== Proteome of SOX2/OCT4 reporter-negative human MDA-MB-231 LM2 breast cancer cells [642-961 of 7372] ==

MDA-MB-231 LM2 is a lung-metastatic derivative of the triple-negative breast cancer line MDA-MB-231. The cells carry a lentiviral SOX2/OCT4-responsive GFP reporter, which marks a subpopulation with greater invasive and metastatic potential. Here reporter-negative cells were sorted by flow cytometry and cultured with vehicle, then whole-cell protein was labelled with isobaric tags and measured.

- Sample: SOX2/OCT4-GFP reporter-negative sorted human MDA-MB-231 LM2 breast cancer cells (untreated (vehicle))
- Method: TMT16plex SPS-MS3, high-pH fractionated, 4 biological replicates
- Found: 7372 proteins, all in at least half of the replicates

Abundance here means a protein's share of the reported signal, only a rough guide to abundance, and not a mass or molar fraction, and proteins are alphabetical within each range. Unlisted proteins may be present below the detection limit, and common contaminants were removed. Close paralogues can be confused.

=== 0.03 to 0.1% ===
- A0A384NPU5 (Epididymis secretory sperm binding protein)
- ABCE1
- ACACA
- ACTR2
- ADSS2
- AFG2A
- AKAP11
- ALCAM
- AP1G1
- ARFGEF1
- ARHGAP35
- ARHGAP5
- ARHGEF1
- ARID1A
- ATL3
- ATP6V1C1
- ATRX
- BAG3
- BIRC6
- BTAF1
- CACYBP
- CAMSAP2
- CAPRIN1
- CBX3
- CD2AP
- CDC73
- CEP250
- CHD1
- CNDP2
- CNN3
- CRYBG1
- CTNND1
- CTSD
- CTTN
- DBN1
- DDX19A
- DDX27
- DHX8
- DLGAP5
- DOCK9
- EIF3D
- EIF3H
- EIF3M
- EIF4B
- ERO1A
- ERP29
- EXOC7
- FSCN1
- FXR1
- FYCO1
- GAPVD1
- GNL3L
- GSS
- GSTO1
- H2AX
- HARS1
- HERC4
- HMGB1
- HNRNPDL
- IFI16
- IGF2BP3
- IKBKAP
- ILK
- INPPL1
- IPO4
- IPO9
- ITGA2
- ITGA3
- LRRC59
- MACROH2A1
- MAGED2
- MDC1
- MT2A
- NACA
- NCOR1
- NHERF1
- NOL11
- NOP2
- NPLOC4
- NRP1
- NSD2
- NUFIP2
- OGA
- OPTN
- PAPOLA
- PCBP2
- PCNT
- PDS5B
- PITPNB
- PLCB3
- PLOD1
- POLA1
- POLR1A
- POLR2B
- PPFIBP1
- PPP2R5D
- PRKCSH
- PRPF4B
- PSAP
- PSMC6
- PSMD13
- RAD50
- RAN
- RAPH1
- RCC1
- RPAP3
- RPL18A
- RPL6
- RSF1
- RTF1
- SAFB
- SAMHD1
- SARS
- SCP2
- SCRIB
- SEPTIN9
- SERPINH1
- SMS
- STAM
- STAM2
- STMN1
- STRAP
- TBC1D2
- THBS1
- THOC1
- TNPO3
- TOR1AIP1
- TRMT5
- TWF1
- TXLNA
- U2AF2
- UBA2
- UBAP2
- UBTF
- UMPS
- USO1
- VBP1
- VDAC1
- VPS35
- WAPAL
- WARS1
- WDR44
- ZNF185

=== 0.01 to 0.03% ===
- A0A384MTS3 (Epididymis secretory sperm binding protein)
- ACO1
- ACO2
- ADK
- ALDH9A1
- ANXA7
- AP2A2
- APEH
- API5
- AQR
- ARHGEF2
- ASH2L
- ATP5F1A
- ATP6V1A
- ATR
- ATXN2
- BMS1
- CALCOCO2
- CAP2
- CAPZA1
- CDC37
- CDV3
- CEBPZ
- CEP55
- CERT1
- CHERP
- CLASP1
- CLSPN
- CRNKL1
- CTPS1
- CUL1
- CUL3
- CUL5
- DDX20
- DEK
- DHFR
- DHX36
- DIAPH2
- DNAJA2
- DNAJC7
- DNTTIP2
- DOCK4
- ECE1
- EFL1
- EHBP1L1
- EIF3G
- ESYT1
- EXOC1
- FAM114A1
- FAM21A
- FH
- FNBP1
- FUS
- FXR2
- G3BP1
- GBE1
- GNB1
- GNL3
- GOLGA3
- HK2
- HNRNPA3
- HP1BP3
- HSD17B11
- IARS2
- IDH1
- IKBIP
- INTS7
- ITGAV
- KDM1A
- KIAA1033
- KLC2
- KPNA2
- LAMA5
- LCP1
- LDLR
- LIG1
- LYAR
- MAN2A1
- MCM7
- METAP2
- MMP14
- MON2
- MPRIP
- MYO1C
- MYO5A
- NAA10
- NANS
- NCAPD3
- NEMF
- NHLRC2
- NLN
- NOC3L
- NUP133
- NUP160
- NUP50
- NUP54
- NUP88
- OTUD4
- PAFAH1B1
- PALM2-AKAP2
- PARD3
- PBRM1
- PES1
- PGM3
- PHB2
- PIK3R4
- PLCG1
- PLIN2
- PNP
- POGZ
- PPFIA1
- PPIB
- PPP1R10
- PRMT1
- PRPF40A
- PSMA6
- PTPRF
- PUS7
- RABEP1
- RAD23B
- RBM10
- RBM12
- RBM25
- RBMX
- RCC2
- RCN2
- RIC8A
- RNF40
- RPL12
- RPL17
- RPL36A
- RPS6
- RPS6KA3
- RUFY1
- S100A11
- SART3
- SCAF11
- SEC23B
- SEC23IP
- SERPINB6
- SET
- SH3GL1
- SH3KBP1
- SHCBP1
- SHMT2
- SLC3A2
- SMARCA4
- SMARCC1
- SNW1
- SPECC1L
- SRSF3
- STK10
- SUPT5H
- SYNJ2
- THOP1
- TMOD3
- TNFRSF21
- TNRC6B
- TNS3
- TOMM34
- TOMM70
- TPM4
- TRAPPC8
- TUBGCP2
- UFL1
- UTP6
- VCPIP1
- WBP11
- WDR3
- WDR62
- WNK1
- YWHAG
- ZC3HAV1
- ZFYVE16
- ZMPSTE24
- ZMYND8
- ZNFX1